CT16355 (RE59088p) in Drosophila melanogaster

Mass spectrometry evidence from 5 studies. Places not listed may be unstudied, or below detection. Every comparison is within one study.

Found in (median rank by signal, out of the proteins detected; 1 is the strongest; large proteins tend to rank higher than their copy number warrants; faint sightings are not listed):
* midgut | rank 730 of 1400 (3 studies, 580 to 730)
* prepupa | rank 3200 of 6900 (1 study)
* larva | rank 3000 of 5100 (2 studies, 2900 to 3100)

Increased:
* heterozygous dilp1 mutation vs mtDNA mutator alone [whole third instar Drosophila melanogaster larvae]: 1.5x (n=4)